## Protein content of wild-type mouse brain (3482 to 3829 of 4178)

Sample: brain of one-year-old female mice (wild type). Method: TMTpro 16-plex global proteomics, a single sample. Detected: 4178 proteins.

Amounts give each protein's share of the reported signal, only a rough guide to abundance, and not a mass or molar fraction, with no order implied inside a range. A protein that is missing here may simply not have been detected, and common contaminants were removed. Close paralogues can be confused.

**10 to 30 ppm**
Aaas (Aladin); Abcc9 (ATP-binding cassette sub-family C member 9); Acbd3 (Golgi resident protein GCP60); Acot1 (Acyl-coenzyme A thioesterase 1); Acp2 (Lysosomal acid phosphatase); Acss3 (Acyl-CoA synthetase short-chain family member 3, mitochondrial); Adck1 (AarF domain-containing protein kinase 1); Ago1 (Protein argonaute-1); Akap1 (A-kinase anchor protein 1, mitochondrial); Akr1b8 (Aldose reductase-related protein 2); Alox12 (Polyunsaturated fatty acid lipoxygenase ALOX12); Ano6 (Anoctamin-6); Ap3m2 (AP-3 complex subunit mu-2); Arhgap32 (Rho GTPase-activating protein 32); Asah2 (Neutral ceramidase); Ash2l (Set1/Ash2 histone methyltransferase complex subunit ASH2); Azgp1 (Zinc-alpha-2-glycoprotein); Bcas2 (Pre-mRNA-splicing factor SPF27); Bche (Cholinesterase).
Casp7 (Caspase-7); Cbfb (Core-binding factor subunit beta); Ccdc93 (Coiled-coil domain-containing protein 93); Ccs (Copper chaperone for superoxide dismutase); Cert1 (Ceramide transfer protein); Ces2c (Acylcarnitine hydrolase); Ces2e (Pyrethroid hydrolase Ces2e); Cfdp1 (Craniofacial development protein 1); Cfp (Properdin); Chid1 (Chitinase domain-containing protein 1); Commd5 (COMM domain-containing protein 5); Cpped1 (Serine/threonine-protein phosphatase CPPED1); Csnk1a1 (Casein kinase I isoform alpha); Csrp2 (Cysteine and glycine-rich protein 2); Cstf1 (Cleavage stimulation factor subunit 1); Ctsl (Procathepsin L); Cwc15 (Spliceosome-associated protein CWC15 homolog); Dhrs7b (Dehydrogenase/reductase SDR family member 7B); Dsg2 (Desmoglein-2).
Dyrk1b (Dual specificity tyrosine-phosphorylation-regulated kinase 1B); Elavl3 (ELAV-like protein 3); Eps8 (Epidermal growth factor receptor kinase substrate 8); Etnppl (Ethanolamine-phosphate phospho-lyase); Faim (Fas apoptotic inhibitory molecule 1); Fam210a (Protein FAM210A); Fcgrt (IgG receptor FcRn large subunit p51); Fntb (Protein farnesyltransferase subunit beta); Gabpb1 (GA-binding protein subunit beta-1); Gadd45gip1 (Large ribosomal subunit protein mL64); Gba1 (Lysosomal acid glucosylceramidase); Gckr (Glucokinase regulatory protein); Gp1bb (Platelet glycoprotein Ib beta chain); Gpc1 (Glypican-1); Gria4 (Glutamate receptor 4); Guf1 (Translation factor Guf1, mitochondrial); Hpgd (15-hydroxyprostaglandin dehydrogenase [NAD(+)]); Igf2r (Cation-independent mannose-6-phosphate receptor); Itgb5 (Integrin beta-5).
Itpr3 (Inositol 1,4,5-trisphosphate-gated calcium channel ITPR3); Itsn2 (Intersectin-2); Jsrp1 (Junctional sarcoplasmic reticulum protein 1); Klhdc7a (Kelch domain-containing protein 7A); Lpcat3 (Lysophospholipid acyltransferase 5); Lrrc4b (Leucine-rich repeat-containing protein 4B); Lrrc8d (Volume-regulated anion channel subunit LRRC8D); Mars2 (Methionine--tRNA ligase, mitochondrial); Mindy1 (Ubiquitin carboxyl-terminal hydrolase MINDY-1); Mmaa (Methylmalonic aciduria type A homolog, mitochondrial); Mms19 (MMS19 nucleotide excision repair protein homolog); Mpo (Myeloperoxidase); Mrpl15 (Large ribosomal subunit protein uL15m); Msh6 (DNA mismatch repair protein Msh6); Mvk (Mevalonate kinase); Myl6b (Myosin light chain 6B); Myorg (Myogenesis-regulating glycosidase); N4bp1 (NEDD4-binding protein 1); Nat10 (RNA cytidine acetyltransferase).
Nat2 (Arylamine N-acetyltransferase 2); Nckap1l (Nck-associated protein 1-like); Ncln (BOS complex subunit NCLN); Nfkb1 (Nuclear factor NF-kappa-B p105 subunit); Nhp2 (H/ACA ribonucleoprotein complex subunit 2); Nme3 (Nucleoside diphosphate kinase 3); Nmnat3 (Nicotinamide/nicotinic acid mononucleotide adenylyltransferase 3); Nubp2 (Cytosolic Fe-S cluster assembly factor NUBP2); P2rx4 (P2X purinoceptor 4); Pafah2 (Platelet-activating factor acetylhydrolase 2, cytoplasmic); Pald1 (Paladin); Pawr (PRKC apoptosis WT1 regulator protein); Pdk4 ([Pyruvate dehydrogenase (acetyl-transferring)] kinase isozyme 4, mitochondrial); Pex11a (Peroxisomal membrane protein 11A); Pla2g7 (Platelet-activating factor acetylhydrolase); Plxna1 (Plexin-A1); Pm20d1 (N-fatty-acyl-amino acid synthase/hydrolase PM20D1); Polr2l (DNA-directed RNA polymerases I, II, and III subunit RPABC5); Ppip5k2 (Inositol hexakisphosphate and diphosphoinositol-pentakisphosphate kinase 2).
Pqbp1 (Polyglutamine-binding protein 1); Prkab1 (5'-AMP-activated protein kinase subunit beta-1); Prorsd1 (Prolyl-tRNA synthetase associated domain-containing protein 1); Prpf38b (Pre-mRNA-splicing factor 38B); Rab24 (Ras-related protein Rab-24); Rabgap1l (Rab GTPase-activating protein 1-like); Rabl6 (Rab-like protein 6); Ranbp6 (Ran-binding protein 6); Rasgrp2 (RAS guanyl-releasing protein 2); Rdh16 (Retinol dehydrogenase 16); Rnaseh2a (Ribonuclease H2 subunit A); RO60 (RNA-binding protein Ro60); Rpia (Ribose-5-phosphate isomerase); Rps6ka5 (Ribosomal protein S6 kinase alpha-5); S100a16 (Protein S100-A16); Sco1 (Protein SCO1 homolog, mitochondrial); Sdsl (Serine dehydratase-like); Sec11a (Signal peptidase complex catalytic subunit SEC11A); Sik3 (Serine/threonine-protein kinase SIK3).
Slc25a35 (Solute carrier family 25 member 35); Slc35b2 (Adenosine 3'-phospho 5'-phosphosulfate transporter 1); Slc4a8 (Electroneutral sodium bicarbonate exchanger 1); Slit2 (Slit homolog 2 protein); Smndc1 (Survival of motor neuron-related-splicing factor 30); Spink1 (Serine protease inhibitor Kazal-type 1); Srgap2 (SLIT-ROBO Rho GTPase-activating protein 2); Stard5 (StAR-related lipid transfer protein 5); Tacc2 (Transforming acidic coiled-coil-containing protein 2); Tap2 (Antigen peptide transporter 2); Tbc1d4 (TBC1 domain family member 4); Tbc1d9b (TBC1 domain family member 9B); Tmem126b (Complex I assembly factor TMEM126B, mitochondrial); Tp53rkb (EKC/KEOPS complex subunit Tp53rkb); Tra2a (Transformer-2 protein homolog alpha); Trim3 (Tripartite motif-containing protein 3); Trip12 (E3 ubiquitin-protein ligase TRIP12); Uaca (Uveal autoantigen with coiled-coil domains and ankyrin repeats); Ube4b (Ubiquitin conjugation factor E4 B).
Ubl5 (Ubiquitin-like protein 5); Uck1 (Uridine-cytidine kinase 1); Ufsp2 (Ufm1-specific protease 2); Ulk3 (Serine/threonine-protein kinase ULK3); Upb1 (Beta-ureidopropionase); Vamp8 (Vesicle-associated membrane protein 8); Vnn1 (Pantetheinase); Vps26c (Vacuolar protein sorting-associated protein 26C); Vps35l (VPS35 endosomal protein-sorting factor-like); Vsir (V-type immunoglobulin domain-containing suppressor of T-cell activation); Wdr26 (WD repeat-containing protein 26); Zbtb20 (Zinc finger and BTB domain-containing protein 20); Zdhhc5 (Palmitoyltransferase ZDHHC5); Zfyve1 (Zinc finger FYVE domain-containing protein 1); Zw10 (Centromere/kinetochore protein zw10 homolog).

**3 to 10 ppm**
A1cf (APOBEC1 complementation factor); Abcc4 (ATP-binding cassette sub-family C member 4); Abhd17a (Alpha/beta hydrolase domain-containing protein 17A); Acot12 (Acetyl-coenzyme A thioesterase); Akap13 (A-kinase anchor protein 13); Aldh1l2 (Mitochondrial 10-formyltetrahydrofolate dehydrogenase); Alox15 (Polyunsaturated fatty acid lipoxygenase ALOX15); Amt (Aminomethyltransferase, mitochondrial); Ap4e1 (AP-4 complex subunit epsilon-1); Ap4s1 (AP-4 complex subunit sigma-1); Arhgap18 (Rho GTPase-activating protein 18); Arhgap25 (Rho GTPase-activating protein 25); Arih1 (E3 ubiquitin-protein ligase ARIH1); Ate1 (Arginyl-tRNA--protein transferase 1); Atp11a (Phospholipid-transporting ATPase IH); Aup1 (Lipid droplet-regulating VLDL assembly factor AUP1); Bag2 (BAG family molecular chaperone regulator 2); Bloc1s2 (Biogenesis of lysosome-related organelles complex 1 subunit 2); C1qa (Complement C1q subcomponent subunit A); Ca5a (Carbonic anhydrase 5A, mitochondrial); Cacna1e (Voltage-dependent R-type calcium channel subunit alpha-1E); Cars2 (Probable cysteine--tRNA ligase, mitochondrial).
Casp6 (Caspase-6); Ccdc12 (Coiled-coil domain-containing protein 12); Ccdc43 (Coiled-coil domain-containing protein 43); Ccdc91 (Coiled-coil domain-containing protein 91); Cd180 (CD180 antigen); Cd2bp2 (CD2 antigen cytoplasmic tail-binding protein 2); Cdc16 (Cell division cycle protein 16 homolog); Cdc42bpg (Serine/threonine-protein kinase MRCK gamma); Cers2 (Ceramide synthase 2); Ces1e (Carboxylesterase 1E); Chchd2 (Coiled-coil-helix-coiled-coil-helix domain-containing protein 2); Chi3l1 (Chitinase-3-like protein 1); Chkb (Choline/ethanolamine kinase); Clcn3 (H(+)/Cl(-) exchange transporter 3); Clec16a (Protein CLEC16A); Cmtr1 (Cap-specific mRNA (nucleoside-2'-O-)-methyltransferase 1); Cnpy4 (Protein canopy homolog 4); Cog4 (Conserved oligomeric Golgi complex subunit 4); Comtd1 (Catechol O-methyltransferase domain-containing protein 1); Coq4 (Ubiquinone biosynthesis protein COQ4 homolog, mitochondrial); Cpsf1 (Cleavage and polyadenylation specificity factor subunit 1); Cpsf2 (Cleavage and polyadenylation specificity factor subunit 2).
Csf1r (Macrophage colony-stimulating factor 1 receptor); Ctu2 (Cytoplasmic tRNA 2-thiolation protein 2); Cyb5d2 (Neuferricin); Cyp2s1 (Cytochrome P450 2S1); Cyp39a1 (24-hydroxycholesterol 7-alpha-hydroxylase); Dad1 (Dolichyl-diphosphooligosaccharide--protein glycosyltransferase subunit DAD1); Dapk2 (Death-associated protein kinase 2); Dbr1 (Lariat debranching enzyme); Dcaf1 (DDB1- and CUL4-associated factor 1); Dcaf11 (DDB1- and CUL4-associated factor 11); Dctn6 (Dynactin subunit 6); Ddx47 (Probable ATP-dependent RNA helicase DDX47); Deptor (DEP domain-containing mTOR-interacting protein); Dhcr24 (Delta(24)-sterol reductase); Dock6 (Dedicator of cytokinesis protein 6); Dpf2 (Zinc finger protein ubi-d4); Dpp9 (Dipeptidyl peptidase 9); Dtd2 (D-aminoacyl-tRNA deacylase 2); Dync2h1 (Cytoplasmic dynein 2 heavy chain 1); Ears2 (Nondiscriminating glutamyl-tRNA synthetase EARS2, mitochondrial); Ecsit (Evolutionarily conserved signaling intermediate in Toll pathway, mitochondrial); Efr3a (Protein EFR3 homolog A).
Eif2b1 (Translation initiation factor eIF2B subunit alpha); Emg1 (Ribosomal RNA small subunit methyltransferase NEP1); Eml4 (Echinoderm microtubule-associated protein-like 4); Eri3 (ERI1 exoribonuclease 3); F13b (Coagulation factor XIII B chain); Fabp2 (Fatty acid-binding protein, intestinal); Fblim1 (Filamin-binding LIM protein 1); Fcsk (L-fucose kinase); Fem1al (Protein fem-1 homolog A-like); Fig4 (Polyphosphoinositide phosphatase); Fmnl3 (Formin-like protein 3); Galnt2 (Polypeptide N-acetylgalactosaminyltransferase 2); Gigyf1 (GRB10-interacting GYF protein 1); Glod5 (Glyoxalase domain-containing protein 5); Gosr2 (Golgi SNAP receptor complex member 2); Gpatch8 (G patch domain-containing protein 8); Grb7 (Growth factor receptor-bound protein 7); Grn (Progranulin); Gsdmd (Gasdermin-D); Gstm4 (Glutathione S-transferase Mu 4); H1-5 (Histone H1.5); Hacd1 (Very-long-chain (3R)-3-hydroxyacyl-CoA dehydratase 1).
Hck (Tyrosine-protein kinase HCK); Heatr5b (HEAT repeat-containing protein 5B); Hexim1 (Protein HEXIM1); Hsd17b7 (3-keto-steroid reductase/17-beta-hydroxysteroid dehydrogenase 7); Hspa13 (Heat shock 70 kDa protein 13); Icam2 (Intercellular adhesion molecule 2); Ifih1 (Interferon-induced helicase C domain-containing protein 1); Larp4 (La-related protein 4); Letmd1 (LETM1 domain-containing protein 1); Lgals3bp (Galectin-3-binding protein); Lims2 (LIM and senescent cell antigen-like-containing domain protein 2); Lonp2 (Lon protease homolog 2, peroxisomal); Lrrc1 (Leucine-rich repeat-containing protein 1); Map3k20 (Mitogen-activated protein kinase kinase kinase 20); Mapk12 (Mitogen-activated protein kinase 12); Mcfd2 (Multiple coagulation factor deficiency protein 2 homolog); Mcm2 (DNA replication licensing factor MCM2); Mcm7 (DNA replication licensing factor MCM7); Mcur1 (Mitochondrial calcium uniporter regulator 1); Mocs1 (Molybdenum cofactor biosynthesis protein 1); Mrpl10 (Large ribosomal subunit protein uL10m); Mrpl11 (Large ribosomal subunit protein uL11m).
Mrpl14 (Large ribosomal subunit protein uL14m); Mrpl48 (Large ribosomal subunit protein mL48); Mtmr3 (Phosphatidylinositol-3,5-bisphosphate 3-phosphatase MTMR3); Mtss2 (Protein MTSS 2); Mycbp2 (E3 ubiquitin-protein ligase MYCBP2); Myo1e (Unconventional myosin-Ie); Naa25 (N-alpha-acetyltransferase 25, NatB auxiliary subunit); Necap2 (Adaptin ear-binding coat-associated protein 2); Nes (Nestin); Nipbl (Nipped-B-like protein); Ntpcr (Cancer-related nucleoside-triphosphatase homolog); Nub1 (NEDD8 ultimate buster 1); Nudt7 (Peroxisomal coenzyme A diphosphatase NUDT7); Nup58 (Nucleoporin p58/p45); Osbpl11 (Oxysterol-binding protein-related protein 11); Pank2 (Pantothenate kinase 2, mitochondrial); Pdcl3 (Phosducin-like protein 3); Pdlim4 (PDZ and LIM domain protein 4); Phyhd1 (Phytanoyl-CoA dioxygenase domain-containing protein 1); Plbd1 (Phospholipase B-like 1); Ppil4 (Peptidyl-prolyl cis-trans isomerase-like 4); Ppp1r8 (Nuclear inhibitor of protein phosphatase 1).
Ppp2r5b (Serine/threonine-protein phosphatase 2A 56 kDa regulatory subunit beta isoform); Prtn3 (Myeloblastin); Ptgfrn (Prostaglandin F2 receptor negative regulator); Ptpn1 (Tyrosine-protein phosphatase non-receptor type 1); Qrich1 (Transcriptional regulator QRICH1); R3hcc1 (R3H and coiled-coil domain-containing protein 1); Rassf2 (Ras association domain-containing protein 2); Rbm5 (RNA-binding protein 5); Retreg3 (Reticulophagy regulator 3); Rnf123 (E3 ubiquitin-protein ligase RNF123); Rnps1 (RNA-binding protein with serine-rich domain 1); Rpp30 (Ribonuclease P protein subunit p30); Rrp1 (Ribosomal RNA processing protein 1 homolog A); Scyl1 (N-terminal kinase-like protein); Selenoo (Protein adenylyltransferase SelO, mitochondrial); Serhl (Serine hydrolase-like protein); Serpinf1 (Pigment epithelium-derived factor); Sf3b4 (Splicing factor 3B subunit 4); Sfxn2 (Sideroflexin-2); Sgk2 (Serine/threonine-protein kinase Sgk2); Shpk (Sedoheptulokinase); Sipa1 (Signal-induced proliferation-associated protein 1).
Slc39a4 (Zinc transporter ZIP4); Slc6a9 (Sodium- and chloride-dependent glycine transporter 1); Smyd5 (Protein-lysine N-trimethyltransferase SMYD5); Snf8 (Vacuolar-sorting protein SNF8); Snrnp40 (U5 small nuclear ribonucleoprotein 40 kDa protein); Snrpd1 (Small nuclear ribonucleoprotein Sm D1); Sorl1 (Sortilin-related receptor); Speg (Striated muscle-specific serine/threonine-protein kinase); Srpk2 (SRSF protein kinase 2); Srsf9 (Serine/arginine-rich splicing factor 9); Stk3 (Serine/threonine-protein kinase 3); Stx11 (Syntaxin-11); Stx6 (Syntaxin-6); Tanc2 (Protein TANC2); Tbce (Tubulin-specific chaperone E); Tbl2 (Transducin beta-like protein 2); Tbrg4 (FAST kinase domain-containing protein 4); Tex264 (Testis-expressed protein 264 homolog); Thrsp (Thyroid hormone-inducible hepatic protein); Thtpa (Thiamine-triphosphatase); Tmem126a (Transmembrane protein 126A); Tmem43 (Transmembrane protein 43).
Tnrc6b (Trinucleotide repeat-containing gene 6B protein); Tomm20 (Mitochondrial import receptor subunit TOM20 homolog); Top1 (DNA topoisomerase 1); Tradd (Tumor necrosis factor receptor type 1-associated DEATH domain protein); Trappc9 (Trafficking protein particle complex subunit 9); Trip10 (Cdc42-interacting protein 4); Trpv4 (Transient receptor potential cation channel subfamily V member 4); Tspan9 (Tetraspanin-9); Ttc39b (Tetratricopeptide repeat protein 39B); Tubgcp3 (Gamma-tubulin complex component 3); Uap1 (UDP-N-acetylhexosamine pyrophosphorylase); Ube2e3 (Ubiquitin-conjugating enzyme E2 E3); Ube2l6 (Ubiquitin/ISG15-conjugating enzyme E2 L6); Ube2v2 (Ubiquitin-conjugating enzyme E2 variant 2); Ubr3 (E3 ubiquitin-protein ligase UBR3); Ubxn7 (UBX domain-containing protein 7); Usp10 (Ubiquitin carboxyl-terminal hydrolase 10); Vps33b (Vacuolar protein sorting-associated protein 33B); Wapl (Wings apart-like protein homolog); Washc1 (WASH complex subunit 1); Washc5 (WASH complex subunit 5); Wdr75 (WD repeat-containing protein 75).
Xpnpep2 (Xaa-Pro aminopeptidase 2); Znfx1 (NFX1-type zinc finger-containing protein 1).